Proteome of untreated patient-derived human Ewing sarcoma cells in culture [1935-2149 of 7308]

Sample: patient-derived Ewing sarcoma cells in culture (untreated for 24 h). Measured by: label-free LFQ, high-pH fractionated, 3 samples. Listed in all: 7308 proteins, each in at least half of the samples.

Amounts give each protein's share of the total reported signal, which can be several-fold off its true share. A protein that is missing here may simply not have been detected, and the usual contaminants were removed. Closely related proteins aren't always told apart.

rank	gene_name	protein	amount (ppm)	found_in
1935	NUP214	Nuclear pore complex protein Nup214	58	3/3
1936	ABRACL	Costars family protein ABRACL	58	3/3
1937	STXBP1	Syntaxin-binding protein 1	58	3/3
1938	SRPK2	SRSF protein kinase 2	58	3/3
1939	TOMM34	Mitochondrial import receptor subunit TOM34	58	3/3
1940	GOLGA4	Golgin subfamily A member 4	58	3/3
1941	POLR1A	DNA-directed RNA polymerase I subunit RPA1	58	3/3
1942	ANXA4	Annexin A4	58	3/3
1943	PEG10	Retrotransposon-derived protein PEG10	58	3/3
1944	ANKHD1	Ankyrin repeat and KH domain-containing protein 1	58	3/3
1945	TBCE	Tubulin-specific chaperone E	58	3/3
1946	UBXN7	UBX domain-containing protein 7	58	3/3
1947	NCKAP1L	Nck-associated protein 1-like	58	3/3
1948	ANKFY1	Rabankyrin-5	58	3/3
1949	MPST	3-mercaptopyruvate sulfurtransferase	58	3/3
1950	ARHGAP35	Rho GTPase-activating protein 35	58	3/3
1951	RC3H2	Roquin-2	58	3/3
1952	RACGAP1	Rac GTPase-activating protein 1	58	3/3
1953	TACO1	Translational activator of cytochrome c oxidase 1	58	3/3
1954	GTPBP4	GTP-binding protein 4	58	3/3
1955	NDUFA2	NADH dehydrogenase [ubiquinone] 1 alpha subcomplex subunit 2	58	3/3
1956	MAP1A	Microtubule-associated protein 1A	58	3/3
1957	MYO9B	Unconventional myosin-IXb	58	3/3
1958	UBE4A	Ubiquitin conjugation factor E4 A	58	3/3
1959	NDFIP2	NEDD4 family-interacting protein 2	58	3/3
1960	RPS24	Small ribosomal subunit protein eS24	58	3/3
1961	ATG3	Ubiquitin-like-conjugating enzyme ATG3	58	3/3
1962	FKBP9	Peptidyl-prolyl cis-trans isomerase FKBP9	58	3/3
1963	TBCC	Tubulin-specific chaperone C	57	3/3
1964	TCF4	Transcription factor 4	57	3/3
1965	MAN1B1	Endoplasmic reticulum mannosyl-oligosaccharide 1,2-alpha-mannosidase	57	3/3
1966	PPIE	Peptidyl-prolyl cis-trans isomerase E	57	3/3
1967	MTDH	Protein LYRIC	57	3/3
1968	BOP1	Ribosome biogenesis protein BOP1	57	3/3
1969	TMEM87A	Transmembrane protein 87A	57	3/3
1970	BYSL	Bystin	57	3/3
1971	IL6ST	Interleukin-6 receptor subunit beta	57	3/3
1972	SREK1	Splicing regulatory glutamine/lysine-rich protein 1	57	3/3
1973	PGM3	Phosphoacetylglucosamine mutase	57	3/3
1974	PPAT	Amidophosphoribosyltransferase	57	3/3
1975	CPSF3	Cleavage and polyadenylation specificity factor subunit 3	57	3/3
1976	RNF40	E3 ubiquitin-protein ligase BRE1B	57	3/3
1977	NDUFA12	NADH dehydrogenase [ubiquinone] 1 alpha subcomplex subunit 12	57	3/3
1978	PIK3R1	Phosphatidylinositol 3-kinase regulatory subunit alpha	57	3/3
1979	MAP7D1	MAP7 domain-containing protein 1	57	3/3
1980	ERBIN	Erbin	57	3/3
1981	MESD	LRP chaperone MESD	57	3/3
1982	SRRM1	Serine/arginine repetitive matrix protein 1	57	3/3
1983	NDUFB10	NADH dehydrogenase [ubiquinone] 1 beta subcomplex subunit 10	57	3/3
1984	QNG1	Queuosine 5'-phosphate N-glycosylase/hydrolase	57	3/3
1985	DBR1	Lariat debranching enzyme	57	3/3
1986	SDF2	Stromal cell-derived factor 2	56	3/3
1987	SIN3A	Paired amphipathic helix protein Sin3a	56	3/3
1988	ADPRS	ADP-ribosylhydrolase ARH3	56	3/3
1989	CHMP1A	Charged multivesicular body protein 1a	56	3/3
1990	SPTLC1	Serine palmitoyltransferase 1	56	3/3
1991	IFNGR1	Interferon gamma receptor 1	56	3/3
1992	EMILIN2	EMILIN-2	56	3/3
1993	UBE4B	Ubiquitin conjugation factor E4 B	56	3/3
1994	DDX54	ATP-dependent RNA helicase DDX54	56	3/3
1995	NHLRC2	NHL repeat-containing protein 2	56	3/3
1996	ACBD3	Golgi resident protein GCP60	56	3/3
1997	SNX27	Sorting nexin-27	56	3/3
1998	UBE2V1	Ubiquitin-conjugating enzyme E2 variant 1	56	3/3
1999	SEPTIN10	Septin-10	56	3/3
2000	MYO10	Unconventional myosin-X	56	3/3
2001	H1-10	Histone H1.10	56	3/3
2002	GGA2	ADP-ribosylation factor-binding protein GGA2	56	3/3
2003	VPS11	Vacuolar protein sorting-associated protein 11 homolog	56	3/3
2004	CPOX	Oxygen-dependent coproporphyrinogen-III oxidase, mitochondrial	56	3/3
2005	DYNC1LI1	Cytoplasmic dynein 1 light intermediate chain 1	56	3/3
2006	MEMO1	Protein MEMO1	56	3/3
2007	CEP131	Centrosomal protein of 131 kDa	56	3/3
2008	GSK3B	Glycogen synthase kinase-3 beta	56	3/3
2009	TMEM106B	Transmembrane protein 106B	56	3/3
2010	PREX1	Phosphatidylinositol 3,4,5-trisphosphate-dependent Rac exchanger 1 protein	56	3/3
2011	PLCB4	1-phosphatidylinositol 4,5-bisphosphate phosphodiesterase beta-4	55	3/3
2012	CHMP2B	Charged multivesicular body protein 2b	55	3/3
2013	FN3KRP	Ketosamine-3-kinase	55	3/3
2014	PLBD2	Putative phospholipase B-like 2	55	3/3
2015	SCAF11	Protein SCAF11	55	3/3
2016	SKIC8	Superkiller complex protein 8	55	3/3
2017	PPFIBP1	Liprin-beta-1	55	3/3
2018	HBS1L	HBS1-like protein	55	3/3
2019	CHML	Rab proteins geranylgeranyltransferase component A 2	55	3/3
2020	RIPK1	Receptor-interacting serine/threonine-protein kinase 1	55	3/3
2021	KIF4A	Chromosome-associated kinesin KIF4A	55	3/3
2022	TFCP2	Alpha-globin transcription factor CP2	55	3/3
2023	DNPEP	Aspartyl aminopeptidase	55	3/3
2024	RBM28	RNA-binding protein 28	55	3/3
2025	CROCC	Rootletin	55	3/3
2026	FIBP	Acidic fibroblast growth factor intracellular-binding protein	55	3/3
2027	NTMT1	N-terminal Xaa-Pro-Lys N-methyltransferase 1	55	3/3
2028	WNK1	Serine/threonine-protein kinase WNK1	55	3/3
2029	ELP2	Elongator complex protein 2	54	3/3
2030	GOLIM4	Golgi integral membrane protein 4	54	3/3
2031	ZMYM4	Zinc finger MYM-type protein 4	54	3/3
2032	SCAF8	SR-related and CTD-associated factor 8	54	3/3
2033	ANTXR2	Anthrax toxin receptor 2	54	3/3
2034	STMN3	Stathmin-3	54	3/3
2035	HSPA13	Heat shock 70 kDa protein 13	54	3/3
2036	HECTD4	Probable E3 ubiquitin-protein ligase HECTD4	54	3/3
2037	TRAPPC3	Trafficking protein particle complex subunit 3	54	3/3
2038	SF3B6	Splicing factor 3B subunit 6	54	3/3
2039	ADSS2	Adenylosuccinate synthetase isozyme 2	54	3/3
2040	PCK2	Phosphoenolpyruvate carboxykinase [GTP], mitochondrial	54	3/3
2041	CUL9	Cullin-9	54	3/3
2042	EXOC4	Exocyst complex component 4	54	3/3
2043	CCS	Copper chaperone for superoxide dismutase	54	3/3
2044	SERPINB8	Serpin B8	54	3/3
2045	NBAS	NBAS subunit of NRZ tethering complex	54	3/3
2046	APEH	Acylamino-acid-releasing enzyme	54	3/3
2047	ALDH16A1	Aldehyde dehydrogenase family 16 member A1	54	3/3
2048	MOSPD2	Motile sperm domain-containing protein 2	54	2/3
2049	ACAP2	Arf-GAP with coiled-coil, ANK repeat and PH domain-containing protein 2	54	3/3
2050	POP1	Ribonucleases P/MRP protein subunit POP1	53	3/3
2051	LIG3	DNA ligase 3	53	3/3
2052	HMGN5	High mobility group nucleosome-binding domain-containing protein 5	53	3/3
2053	USP39	Ubiquitin carboxyl-terminal hydrolase 39	53	3/3
2054	CDK5RAP3	CDK5 regulatory subunit-associated protein 3	53	3/3
2055	PURA	Transcriptional activator protein Pur-alpha	53	3/3
2056	WDR3	WD repeat-containing protein 3	53	3/3
2057	PYCR2	Pyrroline-5-carboxylate reductase 2	53	3/3
2058	PDP1	[Pyruvate dehydrogenase [acetyl-transferring]]-phosphatase 1, mitochondrial	53	3/3
2059	ZW10	Centromere/kinetochore protein zw10 homolog	53	3/3
2060	RIC8A	Chaperone Ric-8A	53	3/3
2061	BCL2L13	Bcl-2-like protein 13	53	3/3
2062	PMPCB	Mitochondrial-processing peptidase subunit beta	53	3/3
2063	DDR1	Epithelial discoidin domain-containing receptor 1	53	3/3
2064	REEP4	Receptor expression-enhancing protein 4	53	3/3
2065	ARRDC3	Arrestin domain-containing protein 3	53	3/3
2066	ARGLU1	Arginine and glutamate-rich protein 1	53	3/3
2067	CAP2	Adenylyl cyclase-associated protein 2	53	3/3
2068	TAOK3	Serine/threonine-protein kinase TAO3	53	3/3
2069	RRAGA	Ras-related GTP-binding protein A	53	3/3
2070	BOD1L1	Biorientation of chromosomes in cell division protein 1-like 1	53	3/3
2071	TNKS1BP1	182 kDa tankyrase-1-binding protein	53	3/3
2072	ATRN	Attractin	53	3/3
2073	NCOA5	Nuclear receptor coactivator 5	53	3/3
2074	CHMP5	Charged multivesicular body protein 5	53	3/3
2075	RAB8A	Ras-related protein Rab-8A	52	3/3
2076	PLPBP	Pyridoxal phosphate homeostasis protein	52	3/3
2077	RPS6KA4	Ribosomal protein S6 kinase alpha-4	52	3/3
2078	UBE2T	Ubiquitin-conjugating enzyme E2 T	52	3/3
2079	SMARCB1	SWI/SNF-related matrix-associated actin-dependent regulator of chromatin subfamily B member 1	52	3/3
2080	EIF2B3	Translation initiation factor eIF2B subunit gamma	52	3/3
2081	KIF2A	Kinesin-like protein KIF2A	52	3/3
2082	MAVS	Mitochondrial antiviral-signaling protein	52	3/3
2083	SEC62	Translocation protein SEC62	52	3/3
2084	INPPL1	Phosphatidylinositol 3,4,5-trisphosphate 5-phosphatase 2	52	3/3
2085	PPT1	Palmitoyl-protein thioesterase 1	52	3/3
2086	ZC3H6	Zinc finger CCCH domain-containing protein 6	52	2/3
2087	NAB2	NGFI-A-binding protein 2	52	3/3
2088	MFAP3	Microfibril-associated glycoprotein 3	52	3/3
2089	NIBAN2	Protein Niban 2	52	3/3
2090	ANK2	Ankyrin-2	52	3/3
2091	CRK	Adapter molecule crk	52	3/3
2092	HINT2	Adenosine 5'-monophosphoramidase HINT2	52	3/3
2093	ROR1	Inactive tyrosine-protein kinase transmembrane receptor ROR1	52	3/3
2094	AGO2	Protein argonaute-2	52	3/3
2095	CPT2	Carnitine O-palmitoyltransferase 2, mitochondrial	52	3/3
2096	PTK7	Inactive tyrosine-protein kinase 7	52	3/3
2097	PSMF1	Proteasome inhibitor PI31 subunit	52	3/3
2098	MIX23	Protein MIX23	52	3/3
2099	ARPC1B	Actin-related protein 2/3 complex subunit 1B	52	3/3
2100	YAP1	Transcriptional coactivator YAP1	52	3/3
2101	IQGAP3	Ras GTPase-activating-like protein IQGAP3	51	3/3
2102	WASHC5	WASH complex subunit 5	51	3/3
2103	THOC6	THO complex subunit 6	51	3/3
2104	SARM1	NAD(+) hydrolase SARM1	51	3/3
2105	SLC2A3/SLC2A14	Solute carrier family 2, facilitated glucose transporter member 3	51	3/3
2106	CDC20	Cell division cycle protein 20 homolog	51	3/3
2107	EIF2B2	Translation initiation factor eIF2B subunit beta	51	3/3
2108	PQBP1	Polyglutamine-binding protein 1	51	3/3
2109	RFC2	Replication factor C subunit 2	51	3/3
2110	INTS7	Integrator complex subunit 7	51	3/3
2111	HSDL2	Hydroxysteroid dehydrogenase-like protein 2	51	3/3
2112	VPS4A	Vacuolar protein sorting-associated protein 4A	51	3/3
2113	ARMC6	Armadillo repeat-containing protein 6	51	3/3
2114	UBL5	Ubiquitin-like protein 5	51	3/3
2115	STAT6	Signal transducer and activator of transcription 6	51	3/3
2116	TBK1	Serine/threonine-protein kinase TBK1	51	3/3
2117	PRPF38A	Pre-mRNA-splicing factor 38A	51	3/3
2118	TCAF1	TRPM8 channel-associated factor 1	51	3/3
2119	FDX1	Adrenodoxin, mitochondrial	51	3/3
2120	EARS2	Nondiscriminating glutamyl-tRNA synthetase EARS2, mitochondrial	51	3/3
2121	CYB5A	Cytochrome b5	51	3/3
2122	SEC23IP	SEC23-interacting protein	50	3/3
2123	MRPS5	Small ribosomal subunit protein uS5m	50	3/3
2124	PTRHD1	Putative peptidyl-tRNA hydrolase PTRHD1	50	3/3
2125	TLE3	Transducin-like enhancer protein 3	50	3/3
2126	ALDH1B1	Aldehyde dehydrogenase X, mitochondrial	50	3/3
2127	SEL1L	Protein sel-1 homolog 1	50	3/3
2128	CYP4F22	Ultra-long-chain fatty acid omega-hydroxylase	50	3/3
2129	WDR44	WD repeat-containing protein 44	50	3/3
2130	PTPN12	Tyrosine-protein phosphatase non-receptor type 12	50	3/3
2131	RPRD1A	Regulation of nuclear pre-mRNA domain-containing protein 1A	50	3/3
2132	ERGIC3	Endoplasmic reticulum-Golgi intermediate compartment protein 3	50	3/3
2133	SEC61B	Protein transport protein Sec61 subunit beta	50	3/3
2134	ZSWIM8	Zinc finger SWIM domain-containing protein 8	50	3/3
2135	TM9SF4	Transmembrane 9 superfamily member 4	50	3/3
2136	TIMM9	Mitochondrial import inner membrane translocase subunit Tim9	50	3/3
2137	SCAF4	SR-related and CTD-associated factor 4	50	3/3
2138	RHEB	GTP-binding protein Rheb	50	3/3
2139	ARIH1	E3 ubiquitin-protein ligase ARIH1	50	3/3
2140	NUDT12	NAD-capped RNA hydrolase NUDT12	50	3/3
2141	PPP1R10	Serine/threonine-protein phosphatase 1 regulatory subunit 10	50	3/3
2142	KDM3B	Lysine-specific demethylase 3B	50	3/3
2143	CERT1	Ceramide transfer protein	50	3/3
2144	GATAD2A	Transcriptional repressor p66-alpha	50	3/3
2145	SEC61A1	Protein transport protein Sec61 subunit alpha isoform 1	50	3/3
2146	DR1	Protein Dr1	50	3/3
2147	DNAJC11	DnaJ homolog subfamily C member 11	50	3/3
2148	ZMPSTE24	CAAX prenyl protease 1 homolog	50	3/3
2149	ARPP19	cAMP-regulated phosphoprotein 19	50	3/3